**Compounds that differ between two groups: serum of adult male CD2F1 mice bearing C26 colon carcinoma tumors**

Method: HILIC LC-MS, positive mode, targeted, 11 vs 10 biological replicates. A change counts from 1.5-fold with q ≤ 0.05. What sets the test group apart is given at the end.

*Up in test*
compound	factor	same_direction_in	q
Guanidinosuccinic acid	3.1x	11/11	2e-05
Hypotaurine	3.1x	11/11	2e-05
Glucosamine	2x	10/11	0.0003
Carnitine	1.9x	11/11	0.0001
N-Acetyllysine	1.6x	11/11	2e-05
5-Aminolevulinic acid	1.6x	11/11	0.001
Methylnicotinamide	1.5x	11/11	0.0005

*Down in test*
metabolite	factor	same_direction_in	q
CAR 16:0	2.5x	11/11	0.0007
Kynurenine	2.4x	11/11	2e-05
S-Adenosylhomocysteine	2.1x	10/11	0.002
3-Methylhistidine	1.9x	11/11	1e-06

The comparison: ad libitum vs isocaloric feeding, both non-cachectic C26. Male CD2F1 mice carried a colon tumor that does not cause cachexia. From day 6, one group ate freely and the other was limited to the reduced amount eaten by cachectic C26 tumor-bearing mice. Serum was collected on day 12 and measured by targeted HILIC LC-MS in positive mode, so this comparison isolates the effect of food restriction.

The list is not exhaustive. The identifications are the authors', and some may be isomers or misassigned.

Palmitoylcarnitine and 3-methylhistidine are lower in freely fed mice. This fits less fatty acid oxidation and less muscle protein breakdown when food is plentiful. Kynurenine is also lower with free feeding.